**Plasmodium falciparum PF3D7_0211200 – Ras-related protein Rab-5A**

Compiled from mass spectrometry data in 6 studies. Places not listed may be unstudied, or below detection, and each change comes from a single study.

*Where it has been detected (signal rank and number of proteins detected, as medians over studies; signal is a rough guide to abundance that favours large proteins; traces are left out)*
stage V gametocytes — #660 of 2300 (1 study)
gametocytes — #1000 of 4300 (1 study)
asexual blood stage (Plasmodium falciparum with Homo sapiens) — #1400 of 5900 (1 study)
cultured cells — #1200 of 3800 (2 studies, 810 to 1500)
cultured cells (Plasmodium falciparum with Homo sapiens) — #1500 of 2500 (1 study)

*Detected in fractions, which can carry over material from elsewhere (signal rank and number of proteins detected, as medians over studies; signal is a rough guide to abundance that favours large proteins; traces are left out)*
gametocytes, 25-35% sucrose fraction — #450 of 1600 (1 study)